Zea mays 50S ribosomal protein L21 chloroplastic (ZEAMMB73_Zm00001d016072)

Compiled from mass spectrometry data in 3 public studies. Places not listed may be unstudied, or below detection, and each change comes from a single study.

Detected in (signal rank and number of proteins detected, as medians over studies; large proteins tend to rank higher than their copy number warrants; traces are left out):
* leaf (Zea mays with Bipolaris maydis) [no. 280 of 680 (1 study)]
* leaf [no. 430 of 1500 (2 studies, 370 to 490)]

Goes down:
* low nitrogen (10% N) vs high nitrogen (100% N) — leaves of popcorn inbred line P2 (high nitrogen use efficiency) at V6 stage — 2.5x (n=3)